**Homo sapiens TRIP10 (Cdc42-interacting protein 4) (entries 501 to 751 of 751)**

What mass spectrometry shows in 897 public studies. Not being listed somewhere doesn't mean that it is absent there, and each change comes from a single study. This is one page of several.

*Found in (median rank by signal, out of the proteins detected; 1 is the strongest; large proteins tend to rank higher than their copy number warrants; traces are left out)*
• medulloblastoma tumor — #4300 of 8300 (1 study)
• astrocytes (Homo sapiens with Human immunodeficiency virus 1 with Severe acute respiratory syndrome coronavirus 2) — #3600 of 5600 (1 study)
• cortical organoids — #3300 of 4800 (1 study)
• SK-MEL-2 cells — #4300 of 8000 (1 study)
• liver — #3800 of 6100 (5 studies, 2400 to 4700)
• BT-474 cells — #4200 of 7300 (2 studies, 2000 to 6300)
• testis — #3700 of 5700 (1 study)
• articular chondrocytes — #4100 of 7200 (1 study)
• LNCaP cells — #4000 of 6700 (3 studies, 3800 to 5800)
• A549 cells (Homo sapiens with Human adenovirus C serotype 5) — #3700 of 5600 (1 study)
• QBI-293 cells — #4100 of 7000 (1 study)
• HEL cells — #3700 of 5500 (1 study)
• prostate cancer cells — #4500 of 8400 (2 studies, 3700 to 5400)
• neurons — #3800 of 5800 (1 study)
• iPSC-derived macrophages — #4300 of 7200 (2 studies, 3600 to 4900)
• Flp-In T-REx 293 cells — #4600 of 8300 (1 study)
• SW1463 cells — #4700 of 8600 (1 study)
• HEK293 Flp-In cells — #4700 of 8400 (1 study)
• cardiac organoids — #4200 of 6600 (1 study)
• MOLM-13 cells — #4500 of 7600 (2 studies, 4000 to 5000)
• bone marrow plasma cells — #4000 of 5900 (1 study)
• THP-1 macrophages (Homo sapiens with Vaccinia virus) — #4400 of 7200 (1 study)
• Merkel cell carcinoma xenograft tumor (Homo sapiens with Mus musculus) — #5400 of 11000 (1 study)
• D283 Med cells — #5100 of 9600 (1 study)
• hepatic stellate cells — #4200 of 6400 (1 study)
• KYSE-270 cells — #4800 of 8300 (1 study)
• iPSC-derived astrocytes — #4400 of 6900 (3 studies, 1500 to 4500)
• N/TERT-1 keratinocytes — #4400 of 6900 (1 study)
• NCI-H660 cells — #5300 of 9500 (1 study)
• iPSC-derived neural cells — #5100 of 8300 (1 study)
• induced neurons — #5000 of 7600 (3 studies, 3700 to 6700)
• SEM cells — #5300 of 8100 (1 study)
• IMR-90 cells — #5100 of 7500 (1 study)
• iPSC-derived dopaminergic neurons — #5600 of 8800 (1 study)
• KCNR cells — #5600 of 8700 (1 study)

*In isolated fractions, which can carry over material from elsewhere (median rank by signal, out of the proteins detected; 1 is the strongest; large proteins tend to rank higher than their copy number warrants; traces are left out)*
• C91/PL cells, virions (Homo sapiens with Human T-lymphotropic virus 1) — #320 of 2100 (1 study)
• fibroblasts, cytosol (Homo sapiens with Murine respirovirus) — #780 of 5900 (1 study)
• MDA-MB-231 cells, cytosol — #680 of 4200 (1 study)
• fibroblasts, cytosol — #820 of 6100 (1 study)
• MIA PaCa-2 cells, culture medium — #580 of 2500 (1 study)
• nasal epithelial cells, mucus — #750 of 4000 (1 study)
• Huh7 cells, cytoplasm — #960 of 5700 (1 study)
• HBEC34-KT cells, culture medium — #980 of 5000 (1 study)
• BEAS-2B cells, nucleus — #850 of 3600 (1 study)
• K562 cells, NP-40-soluble fraction — #1100 of 5400 (1 study)
• bronchial epithelial cells, mucus — #920 of 4000 (1 study)
• BxPC-3 cells, culture medium — #750 of 2600 (1 study)
• amniotic fluid, extracellular vesicles — #1000 of 3400 (1 study)
• LAPC-4 cells, extracellular vesicles — #1300 of 5600 (1 study)
• MDA-MB-231 cells, membranes — #1200 of 4300 (1 study)
• naive pluripotent stem cells, chromatin — #1500 of 5600 (1 study)
• LS1034 cells, culture medium — #1600 of 5700 (1 study)
• fibroblasts, organelles (Homo sapiens with Murine respirovirus) — #2000 of 6700 (1 study)

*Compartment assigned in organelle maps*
• nucleus (UniProt gives cytoplasm and cytoskeleton) — U2OS cells, CFBE41o- cells
• cytosol — SGBS preadipocytes, THP-1 cells

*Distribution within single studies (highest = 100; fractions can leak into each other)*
• thyroid cancer cells 100, kidney cancer cell lines 99, pleura cancer cell lines 98, biliary tract cancer cell lines 73, down to prostate cancer cell lines 30
• HCC1937 cells 100, HCC1954 cells 94, HCC1569 cells 82, HCC70 cells 79, down to MCF7 cells 45
• SUM149PT cells 100, BT-20 cells 82, MDA-MB-157 cells 66, HCC1143 cells 61, down to MCF7 cells 32
• HCC1937 cells 100, SUM185PE cells 79, HCC1599 cells 73, MDA-MB-468 cells 67, down to MDA-MB-453 cells 45
• SD-1 cells 100, UT-7 cells 73, OCI-AML3 cells 62, HEL92.1.7 cells 50, down to Kasumi-1 cells 3
• CCRF-SB cells 100, COG-LL-356h cells 97, CCRF-HSB-2 cells 45, TALL-104 cells 43, down to Jurkat cells 13
• 2102Ep cells 100, foreskin fibroblasts 63, embryonic stem cells 33
• SK-N-AS cells 100, CAL-33 cells 99, HEK293T cells 57, Jurkat cells 14
• HCT116 cells 100, U2OS cells 82, RPE1 cells 62, HEK293T cells 27
• HLF cells 100, HLE cells 92, Hep3B cells 76, Huh7 cells 67, down to PLC/PRF/5 cells 17
• NCI-H2030 cells 100, NCI-H1975 cells 87, A431 cells 61, K562 cells 44, down to SK-MEL-2 cells 10
• SW1990 cells 100, AsPC-1 cells 72, Panc 10.05 cells 65, HPAC cells 58, down to PANC-1 cells 36
• HepG2 cells 100, GAMG cells 57, RKO cells 45, K562 cells 42, down to Jurkat cells 2
• HLF cells 100, HLE cells 92, Hep3B cells 77, PH5CM-LTb1 cells 73, down to PLC/PRF/5 cells 17
• SK-OV-3 cells 100, IGROV1 cells 93, OVSAHO cells 78, NIH:OVCAR-3 cells 59, down to KURAMOCHI cells 35
• K562 cells 100, MOLM-16 cells 55, NOMO-1 cells 16
• MDA-MB-231 cells 100, BT-549 cells 24, MCF10A cells 17
• fractions of HEK293T cells: whole 100, microsomes 72, SEC61b-positive ER membrane vesicles 49

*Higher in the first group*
• human A549 lung adenocarcinoma cells | bleomycin (60 ug/mL, 72 h) vs DMSO control | 1.5x (n=5)
• human ASC/TERT1 adipose-derived mesenchymal stem cells carrying an empty vector | osteogenic induction for 14 days vs growth medium (day 0), mock control cells | 1.5x (n=3)
• primary B cells isolated from human peripheral blood and cultured | EBV infection (4 days) vs uninfected | 1.6x (n=3)
• primary B cells isolated from human peripheral blood and cultured | EBV infection (7 days) vs uninfected | 2x (n=3)
• primary B cells isolated from human peripheral blood and cultured | EBV infection (14 days) vs uninfected | 2.6x (n=3)
• primary B cells isolated from human peripheral blood and cultured | EBV infection (28 days) vs uninfected | 3x (n=3)
• human Calu-3 cells | SARS-CoV-2 infection (24 h) vs mock | 1.7x (n=3)
• primary chronic lymphocytic leukemia B cells from peripheral blood of patients, cultured ex vivo | 12 h after BCR stimulation vs before stimulation | 2.2x (n=6)
• primary chronic lymphocytic leukemia B cells from peripheral blood of patients, cultured ex vivo | 24 h after BCR stimulation vs before stimulation | 5x (n=6)
• primary chronic lymphocytic leukemia B cells from peripheral blood of patients, cultured ex vivo | 48 h after BCR stimulation vs before stimulation | 6.8x (n=6)
• primary chronic lymphocytic leukemia B cells from peripheral blood of patients, cultured ex vivo | 96 h after BCR stimulation vs before stimulation | 2.2x (n=6)
• microdissected parenchymal regions of pancreas from pancreatic ductal adenocarcinoma patients | neoplastic parenchyma vs histologically healthy acinar parenchyma | 1.7x (n=9)
• patient-derived GNS166 glioma stem cells cultured as adherent neural stem cell cultures | 5 µM FRB44 vs untreated | 1.5x (n=4)
• patient-derived GNS166 glioma stem cells cultured as adherent neural stem cell cultures | 5 µM FRB56 vs untreated | 1.6x (n=4)
• human HEK293 cells | COX6B1 knockout vs wild type | 1.5x (n=3)
• human HEK293 cells | ATP5F1B knockout vs wild type | 1.7x (n=3)
• human HEK293 cells | SDHA knockout vs control | 1.7x (n=3)
• human HEK293 wild-type cells | hypoxia (1% O2, 1 week) vs normoxia (21% O2) | 1.5x (n=3)
• CD34-positive hematopoietic stem cells from mobilized peripheral blood of healthy donors, expanded in vitro | 14 days on 2D polystyrene vs day 0 | 1.5x (n=4)
• CD34-positive hematopoietic stem cells from mobilized peripheral blood of healthy donors, expanded in vitro | 14 days on 3D PDMS scaffolds vs day 0 | 1.8x (n=4)
• human Hep3B hepatoma cells with endogenous PNPLA3 (HiBiT-tagged) | PNPLA3-I148M vs wild-type PNPLA3, both treated with oleic acid for 16 h | 1.3x (n=8)
• human HL-60 acute myeloid leukemia cells | venetoclax-azacitidine resistant subline vs parental | 1.9x (n=4)
• human HL-60 clone 15 cells | sodium butyrate (0.5 mM, 5 days) vs undifferentiated | 2x (n=4)
• human HL-60 clone 15 cells | sodium butyrate plus IL-5 (5 days) vs undifferentiated | 1.7x (n=4)
• induced hepatocytes differentiated from human iPSCs in culture vs human induced pluripotent stem cells | induced hepatocytes vs iPSCs, both control | 2x (n=5)
• human induced pluripotent stem cells differentiated into keratinocytes in culture | day 17 of differentiation vs day 0 | 1.6x (n=5)
• macrophages differentiated from human induced pluripotent stem cells | IFNγ plus LPS (48 h) vs untreated | 7.7x (n=3)
• macrophages differentiated from human induced pluripotent stem cells | IFNγ plus LPS vs IL-4 (48 h) | 9.8x (n=3)
• human iPSC-derived macrophages (KOLF2 line) differentiated in culture | LPS (24 h) vs unstimulated | 2x (n=3)
• human Ff-I01 iPSCs differentiated into hepatocyte-like cells in 2D culture | day 4 of differentiation vs day 0 iPSCs | 2.7x (n=2)
• human Ff-I01 iPSCs differentiated into hepatocyte-like cells in 2D culture | day 7 of differentiation vs day 0 iPSCs | 1.9x (n=3)
• human Ff-I01 iPSCs differentiated into hepatocyte-like cells in 2D culture | day 9 of differentiation vs day 0 iPSCs | 1.7x (n=3)
• human Ff-I01 iPSCs differentiated into hepatocyte-like cells in 2D culture | day 11 of differentiation vs day 0 iPSCs | 2.2x (n=3); this study has 3 more such comparisons
• human K029A melanoma cells | chronic BRAF-inhibitor resistant vs parental, both DMSO-treated | 1.7x (n=3)
• kidney organoids differentiated from human induced pluripotent stem cells | day 34 vs day 22 of differentiation | 1.9x (n=3)
• liver tissue from patients with hepatocellular carcinoma | hepatocellular carcinoma tumor vs adjacent non-tumor tissue | 1.9x (n=124)
• human LM3 hepatocellular carcinoma cells | MALAT1 knockdown vs negative control | 2.2x (n=3)
• human MCF10A cells | TGF-β1 (10 days) vs untreated | 1.3x (n=2)
• human MCF-7 breast cancer cells | FGF2 (24 h) vs control | 1.5x (n=3)
• human MCF7 breast cancer cells | tamoxifen-resistant (TAMR) vs parental, both serum-starved and unstimulated | 2.1x (n=3)
• human MCF7 breast cancer cells | tamoxifen-resistant (TAMR) cells with 4-hydroxytamoxifen vs parental cells in normal medium | 1.6x (n=3)
• serum-free culture medium of human MDA-MB-231 breast cancer cells | palbociclib (7 days) vs DMSO | 1.5x (n=3)
• human MDA-MB-231 breast cancer cells vs human MCF-10A breast epithelial cells | MDA-MB-231 triple-negative breast cancer cells vs non-tumorigenic MCF-10A cells | 6x (n=9)
• human MDA-MB-231 triple-negative breast cancer cells | radioresistant vs parental (radiosensitive) | 1.7x (n=3)
• in vitro polarized macrophages derived from blood monocytes of healthy donors | M1 polarization (LPS + IFN-gamma) vs M2 polarization (IL-4 + IL-13) | 2.2x (n=3)
• human PANC-1 pancreatic cancer cells | RMC-7977 (168 h) vs DMSO | 1.6x (n=3)
• formalin-fixed paraffin-embedded pancreas tissue from people | pancreatic ductal adenocarcinoma vs normal | quantified only in ductal adenocarcinoma (n=9)
• pancreatic cells differentiated in vitro from human embryonic stem cell line HUES8 | day 59 duct-like organoids vs day 13 pancreatic progenitors | 1.7x (n=3)
• human RD embryonal rhabdomyosarcoma cells | STAU1 knockdown vs control | 1.8x (n=3)
• human ReNcell neural stem cells differentiated into neurons | day 3 vs day 0 of neuronal induction, 3D culture | 1.5x (n=2)
• human ReNcell neural stem cells differentiated into neurons | day 18 vs day 0 of neuronal induction, 3D culture | 1.7x (n=2)
• human SEM B-cell acute lymphoblastic leukemia cells carrying an auxin-inducible degron on CTCF | CTCF degradation by IAA (48 h) vs untreated | 1.3x (n=3)
• human SH-SY5Y neuroblastoma cells | retinoic acid then retinoic acid plus TPA in 10% FBS for 6 days vs undifferentiated | 1.7x (n=3)
• PMA-differentiated human THP-1 macrophages vs human THP-1 cells | PMA-differentiated M0 macrophages vs undifferentiated THP-1 monocytes | 2.2x (n=3)
• human U1 promonocytic cells latently infected with HIV-1 | prostratin vs untreated | 1.4x (n=3)
• human U251 glioblastoma cells under continuous temozolomide treatment | temozolomide for 10 days vs untreated | 1.5x (n=5)
• human VCaP prostate cancer cells after 2 days in hormone-deprived medium | 1 nM R1881 for 28 h vs DMSO | 1.5x (n=3)
• human WI-38 fibroblast cells | aging vs control | 1.4x

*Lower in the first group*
• human 22Rv1 prostate cancer cells vs human RWPE-1 benign prostate epithelial cells | 22Rv1 prostate cancer cells vs benign RWPE-1 cells, both in MEM | 7x (n=3)
• 10-week cortical organoids differentiated from human induced pluripotent stem cells vs human induced pluripotent stem cells (UCLiOO017-A-1 line) | cortical organoids (IDMA medium) vs undifferentiated iPSCs | quantified only in iPSC (n=3)
• adipocytes differentiated in culture from stromal vascular fraction cells of human subcutaneous adipose tissue | rosiglitazone vs solvent control | 1.6x (n=7)
• embryoid bodies differentiated from human hi12 iPSCs vs human hi12 induced pluripotent stem cells | embryoid bodies vs iPSCs | 1.5x (n=3)
• primary normal human epidermal keratinocytes (NHEK) expanded in culture | UVA irradiation (7 days) vs unirradiated | quantified only in control 7 d (n=3)
• esophageal biopsies from people | active eosinophilic esophagitis vs controls without active disease | 2.2x (n=15)
• laser-microdissected epithelial cells from human fallopian tube lesions and high-grade serous carcinoma | invasive carcinoma vs FOXJ1-negative epithelium | 1.6x (n=6)
• human HEK293T cells | cysteine-free medium vs complete medium (24 h) | 1.9x (n=4)
• human HEK293T cells | MG132 vs DMSO in cysteine-free medium | 1.7x (n=4)
• hepatic progenitor cells (day 9 of differentiation) derived from human embryonic stem cells | HNF4A DNA-binding domain deletion vs wild type, at day 9 | 2.4x (n=4)
• human hiPSC-derived Ngn2-induced neurons vs human hiPSCs | Ngn2-induced neurons (18 days) vs hiPSCs | 18x (n=2)
• H9 human embryonic stem cells differentiating into induced neurons by NGN2 induction | day 4 vs day 0 of neuronal differentiation | 1.7x (n=2)
• H9 human embryonic stem cells differentiating into induced neurons by NGN2 induction | day 6 vs day 0 of neuronal differentiation | 2.6x (n=2)
• H9 human embryonic stem cells differentiating into induced neurons by NGN2 induction | day 8 vs day 0 of neuronal differentiation | 3.4x (n=2)
• H9 human embryonic stem cells differentiating into induced neurons by NGN2 induction | day 10 vs day 0 of neuronal differentiation | 3.7x (n=2)
• H9 human embryonic stem cells differentiating into induced neurons by NGN2 induction | day 12 vs day 0 of neuronal differentiation | 3.9x (n=2)
• human iPSC-derived cells carrying doxycycline-inducible NGN2, cultured feeder-free | day 7 of neuronal induction vs undifferentiated iPSCs | 3.7x (n=3)
• human iPSC-derived cells carrying doxycycline-inducible NGN2, cultured feeder-free | day 14 of neuronal induction vs undifferentiated iPSCs | 7.1x (n=3)
• infrarenal abdominal aorta tissue from human adults | aneurysm tissue without thrombus vs control aorta | 4.2x (n=5)
• human iPSC-derived cardiomyocytes | day 60 vs day 5 of maturation, wild type | 3.7x (n=3)
• human iPSC-derived cardiomyocytes | day 60 vs day 5 of maturation, cTnC D65A mutant | 1.8x (n=3)
• human KOLF2.1J iPSCs differentiated into neurons in culture | day 3 of neuronal differentiation vs undifferentiated iPSCs | 3.7x (n=5)
• human KOLF2.1J iPSCs differentiated into neurons in culture | day 7 of neuronal differentiation vs undifferentiated iPSCs | 8.2x (n=5)
• human KOLF2.1J iPSCs differentiated into neurons in culture | day 10 of neuronal differentiation vs undifferentiated iPSCs | 10x (n=5)
• human KOLF2.1J iPSCs differentiated into neurons in culture | day 14 of neuronal differentiation vs undifferentiated iPSCs | 23x (n=5)
• human KOLF2.1J iPSCs differentiated into neurons in culture | day 28 of neuronal differentiation vs undifferentiated iPSCs | quantified only in day 0 (n=5)
• lysosomes isolated by Lyso-IP from human K562 CRISPRi cells (total lysosomal extract) | ATP6V1E1 knockdown vs non-targeting control | 1.8x (n=3)
• fresh-frozen tumour tissue from patients with liver or bile duct cancers | hepatocellular carcinoma vs intrahepatic cholangiocarcinoma on normal liver | 1.9x (n=6)
• human LNCaP prostate cancer cells vs human RWPE-1 benign prostate epithelial cells | LNCaP prostate cancer cells vs benign RWPE-1 cells, both in MEM | 3.2x (n=3)
• early-stage non-small cell lung cancer tumours | large cell neuroendocrine carcinoma vs adenocarcinoma | 1.3x (n=10)
• primary human monocyte-derived macrophages differentiated in vitro from blood CD14+ monocytes | M2a (M-CSF, then IL-4 and IL-13) vs M1 (GM-CSF, then LPS and IFN-γ) | quantified only in M1 (n=4)
• monocyte-derived myeloid cells from healthy human blood donors | CAF-induced MDSC vs immature dendritic cells | 2.4x (n=3)
• primary human myotubes differentiated in culture from skeletal muscle myoblasts in serum-free medium | IGF1 supplementation vs none, day 8 of differentiation | 1.5x (n=4)
• primary human myotubes differentiated in culture from skeletal muscle myoblasts in serum-free medium | day 10 vs day 1 of differentiation, with IGF1 | 1.5x (n=4)
• human PaTu-8902 pancreatic cancer cells | 5 uM brequinar (24 h) vs DMSO | 1.5x (n=3)
• human PaTu-8902 pancreatic cancer cells | 500 nM brequinar (7 days) vs DMSO | 1.4x (n=3)
• in vitro differentiated human SGBS adipocytes | rosiglitazone vs DMSO (8 days) | 1.6x (n=3)
• human SH-SY5Y neuroblastoma cells | differentiated vs undifferentiated, wild type | 1.6x (n=3)
• full-thickness skin biopsies from leg wounds of healthy older adults | 2 days after wounding vs 1 day after wounding | 1.5x (n=14)
• full-thickness skin biopsies from leg wounds of healthy older adults | 7 days after wounding vs 1 day after wounding | 1.9x (n=14)
• human pluripotent stem cells differentiating into cerebral organoids | 4 days vs 0 min of differentiation | 1.4x (n=4)
• human pluripotent stem cells differentiating into cerebral organoids | 8 days vs 0 min of differentiation | 1.4x (n=4)
• intact dorsal forebrain-enriched telencephalic organoids grown from human H9 embryonic stem cells | day 90 vs day 60 | 1.4x (n=3)
• extracellular vesicles from human U266 multiple myeloma cells vs extracellular vesicles from human MM.1s multiple myeloma cells | U266 EVs vs MM.1s EVs | 3.9x (n=3)

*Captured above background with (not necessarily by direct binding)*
• pull-downs with NeutrAvidin beads from lysates of human bone marrow stromal cells | ppsHA pull-down vs biotin alone | quantified only in ppsHA (n=5)
• streptavidin pull-downs of biotinylated proteins from human HEK293T cells | APEX2-HspB2 with equimolar HspB3 vs APEX2-NLS control | quantified only in HspB2 + HspB3 equimolar (n=2)
• streptavidin pull-downs of APEX2-labelled proteins from human HEK293T cells expressing APEX2 fusion constructs | wild-type ZFP36L1-APEX2 pull-down vs GFP-APEX2 control | 2.3x (n=3)
• anti-menin immunoprecipitation from human Hs 578T cells | anti-menin IP vs beads without antibody | quantified only in Menin IP (n=3)

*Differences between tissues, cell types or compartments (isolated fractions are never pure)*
• Homo sapiens | embryonal carcinoma cells vs foreskin fibroblasts | 1.7x higher (n=3)
• Homo sapiens | blood outgrowth endothelial cells vs umbilical vein endothelial cells, both untreated | 1.9x higher (n=3)
• Homo sapiens CD4+ T cells | nucleus vs cytosol, resting cells | 3.6x lower (n=3)
• Homo sapiens CD4+ T cells | membrane/organelle fraction vs cytosol, resting cells | 2.3x lower (n=3)
• laser-microdissected epithelial cells from human fallopian tube lesions and high-grade serous carcinoma | FOXJ1-positive vs FOXJ1-negative epithelium | 2.7x lower (n=25)
• Homo sapiens | HCT116 vs HCT15 cells, both with BSA vehicle | 1.6x higher (n=6)
• Homo sapiens HEK293F cells | nuclear fraction vs cytoplasmic fraction | quantified only in cytoplasm input (n=4)
• human HEK293T cells expressing cleavable epitope-tagged REEP5 | microsomes vs cell lysate | 1.5x lower (n=3)
• human HEK293T cells expressing cleavable epitope-tagged SEC61b | microsomes vs cell lysate | 1.4x lower (n=3)
• Homo sapiens | HLE cells vs PH5CH hepatocytes | 1.8x higher (n=3)
• Homo sapiens | HUVECs vs iPSCs | 2.5x higher (n=3)
• Homo sapiens | KURAMOCHI vs OVSAHO cells | 2.2x lower (n=6)
• Homo sapiens | KURAMOCHI vs NIHOVCAR3 cells | 1.7x lower (n=6)
• human neural stem cells | nucleus vs cytosol | 1.8x lower (n=4)
• Homo sapiens | hSYN1::dTomato+ neurons vs SOX2::EGFP+ progenitors at day 40 | 1.5x lower (n=3)
• Homo sapiens | hSYN1::dTomato+ neurons vs SOX2::EGFP+ progenitors at day 60 | 1.6x lower (n=3)
• Homo sapiens | hSYN1::dTomato+ neurons vs SOX2::EGFP+ progenitors at day 90 | 1.4x lower (n=3)
• Homo sapiens | islets vs exocrine tissue, non-pregnant | 1.6x lower (n=6)
• Homo sapiens | subacromial bursa vs supraspinatus tendon | 1.5x higher (n=7)

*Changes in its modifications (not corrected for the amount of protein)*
• S296 phosphorylation (Q15642): human 5637 bladder cancer cells | hypoxia and glucose deprivation vs normoxia and glucose-replete | 1.5x higher (n=3)
• S296 phosphorylation (Q15642): human HCT116 cells | Salmonella infection (30 min) vs uninfected | 1.6x lower (n=3)
• S296 phosphorylation (Q15642): human OVCAR5 ovarian cancer cells | cisplatin for 24 h vs untreated, V5-CT45 cells | 1.7x higher (n=4)
• S296 phosphorylation (Q15642): human retinal pigment epithelial cells | USP7 inhibitor (2 h) vs untreated | 1.6x lower (n=3)
• S296 phosphorylation (Q15642): human retinal pigment epithelial cells | USP7 inhibitor (4 h) vs untreated | 2.2x lower (n=2)
• S296 phosphorylation (Q15642): human retinal pigment epithelial cells | okadaic acid vs untreated | 1.9x lower (n=3)
• S296 phosphorylation (Q15642): human RPE-1 retinal pigment epithelial cells | DYRK1A(WT)-SFB overexpression vs parental | 1.7x higher (n=4)
• S296 phosphorylation (Q15642): human RPE-1 retinal pigment epithelial cells | kinase-dead DYRK1A(K188R)-SFB vs wild-type DYRK1A-SFB overexpression | 1.6x lower (n=4)
• S296 phosphorylation (Q15642): differentiated human SGBS adipocytes at day 12 | 2 µM rosiglitazone vs solvent control | 3x lower (n=4)
• S296 phosphorylation (Q15642): human pluripotent stem cells differentiating into cerebral organoids | 8 days vs 0 min of differentiation | 1.5x lower (n=4)
• S296 phosphorylation (Q15642): orthotopic xenograft tumours of human HPAF-II pancreatic cancer cells in NSG mice | ETC-159 (56 h) vs vehicle | 1.9x higher (n=5)
• S298 phosphorylation (Q15642): human retinal pigment epithelial cells | USP7 inhibitor (2 h) vs untreated | 1.5x lower (n=3)
• S298 phosphorylation (Q15642): human retinal pigment epithelial cells | USP7 inhibitor (4 h) vs untreated | 1.8x lower (n=2)
• S298 phosphorylation (Q15642): human retinal pigment epithelial cells | okadaic acid vs untreated | 2.7x lower (n=3)
• S298 phosphorylation (Q15642): human RPE1 epithelial cells | DYRK1B-SFB overexpression (doxycycline, 36 h) vs DYRK1B control line | 1.8x higher (n=2)
• S298 phosphorylation (Q15642): orthotopic xenograft tumours of human HPAF-II pancreatic cancer cells in NSG mice | ETC-159 (56 h) vs vehicle | 2.3x higher (n=5)
• S298 and/or T302 phosphorylation (Q15642): differentiated human SGBS adipocytes at day 12 | 2 µM rosiglitazone vs solvent control | 3.4x lower (n=4)
• S299 phosphorylation (Q15642): human 59M ovarian cancer cells | CT45 siRNA vs control siRNA, untreated | 1.5x higher (n=4)
• S299 phosphorylation (Q15642): washed blood platelets from healthy adult volunteers | CRP-XL (10 µg/ml, 5 min) vs resting | 1.8x lower (n=5)
• S299 phosphorylation (Q15642): human H1975 lung adenocarcinoma cells | osimertinib-resistant AZR3 vs sensitive parental, both treated with 50 nM osimertinib for 1 h | 1.9x lower (n=3)
• S299 phosphorylation (Q15642): human H1975 lung adenocarcinoma cells | osimertinib-resistant AZR4 vs sensitive parental, both treated with 50 nM osimertinib for 1 h | 1.7x lower (n=3)
• S299 phosphorylation (Q15642): human HCT116 cells | Salmonella infection (30 min) vs uninfected | 1.6x higher (n=3)
• S299 phosphorylation (Q15642): human OVCAR5 ovarian cancer cells | cisplatin for 24 h vs untreated, V5 control cells | 2.3x higher (n=4)
• S299 phosphorylation (Q15642): human OVCAR5 ovarian cancer cells | cisplatin for 24 h vs untreated, V5-CT45 cells | 3.5x higher (n=4)
• S299 phosphorylation (Q15642): differentiated human SGBS adipocytes at day 12 | 2 µM rosiglitazone vs solvent control | 2.7x lower (n=4)
• S299 phosphorylation (Q15642): human SU-DHL-4 cells | additional 10% serum (10 min) vs untreated | 1.8x higher (n=4)
• S299 phosphorylation (Q15642): human WTC11 induced pluripotent stem cells in pluripotency medium | hypertonic shock for 5 min vs untreated control | 2.3x lower (n=4)
• S299 phosphorylation (Q15642): orthotopic xenograft tumours of human HPAF-II pancreatic cancer cells in NSG mice | ETC-159 (56 h) vs vehicle | 2.2x higher (n=5)
• S304 phosphorylation (Q15642): human retinal pigment epithelial cells | USP7 inhibitor (2 h) vs untreated | 1.4x lower (n=3)
• S304 phosphorylation (Q15642): human retinal pigment epithelial cells | USP7 inhibitor (4 h) vs untreated | 2.5x lower (n=2)
• S304 phosphorylation (Q15642): differentiated human SGBS adipocytes at day 12 | 2 µM rosiglitazone vs solvent control | 3.4x lower (n=4)
• S335 phosphorylation (Q15642): human cardiac myocytes (HCM) in culture | 10% serum (10 min) vs untreated | 12x higher (n=4)
• S335 phosphorylation (Q15642): human DLD-1 cells | 10% serum (10 min) vs untreated | 3.4x higher (n=4)
• S335 phosphorylation (Q15642): human HaCaT cells | 10% serum (10 min) vs untreated | 140x higher (n=4)
• S335 phosphorylation (Q15642): human HCT116 cells | Salmonella infection for 2 h vs 30 min | 1.7x lower (n=3)
• S335 phosphorylation (Q15642): human ML-1 cells | 10% serum (10 min) vs untreated | 15x higher (n=4)
• S343 phosphorylation (Q15642): human cardiac myocytes (HCM) in culture | 10% serum (10 min) vs untreated | 37x higher (n=4)
• S351 phosphorylation (Q15642): left ventricle myocardium of adult humans | advanced heart failure vs non-failing control | 1.6x lower (n=8)
• S354 phosphorylation (Q15642): human cardiac myocytes (HCM) in culture | 10% serum (10 min) vs untreated | 4.6x higher (n=4)
• S354 phosphorylation (Q15642): human HaCaT cells | 10% serum (10 min) vs untreated | 6.4x higher (n=4)
• S354 phosphorylation (Q15642): human ML-1 cells | 10% serum (10 min) vs untreated | 11x higher (n=4)
• S354 phosphorylation (Q15642): human PANC-1 pancreatic carcinoma cells | vvDD-IL2 vaccinia virus infection vs mock | 2.3x higher (n=4)
• S375 and/or S378 phosphorylation (Q15642): human 59M ovarian cancer cells | CT45 siRNA vs control siRNA, untreated | 2.5x higher (n=4)
• S482 phosphorylation (Q15642): human MIA PaCa-2 pancreatic cancer cells | MRTX1257 (24 h) vs DMSO | 1.6x higher (n=4)
• S482 phosphorylation (Q15642): human PANC-1 pancreatic carcinoma cells | vvDD-IL2 vaccinia virus infection vs mock | 1.8x lower (n=4)
• S482 phosphorylation (Q15642): human pluripotent stem cells differentiating into cerebral organoids | 4 days vs 0 min of differentiation | 1.9x lower (n=4)
• S482 phosphorylation (Q15642): human pluripotent stem cells differentiating into cerebral organoids | 8 days vs 0 min of differentiation | 1.7x lower (n=4)
• S495 phosphorylation (Q15642): washed blood platelets from healthy adult volunteers | CRP-XL (10 µg/ml, 5 min) vs resting | 1.3x higher (n=5)
• S504 phosphorylation (Q15642): human PANC-1 pancreatic carcinoma cells | vvDD-IL2 vaccinia virus infection vs mock | 1.7x higher (n=4)
• S506 phosphorylation (Q15642): human cardiac myocytes (HCM) in culture | 10% serum (10 min) vs untreated | 7.9x higher (n=4)
• T302 phosphorylation (Q15642): human BL-2 Burkitt lymphoma cells | 30 min anti-IgM stimulation vs unstimulated, both with DMSO solvent | 1.3x lower (n=2)
• T302 phosphorylation (Q15642): human retinal pigment epithelial cells | USP7 inhibitor (2 h) vs untreated | 1.6x lower (n=3)
• T302 phosphorylation (Q15642): human retinal pigment epithelial cells | USP7 inhibitor (4 h) vs untreated | 1.8x lower (n=2)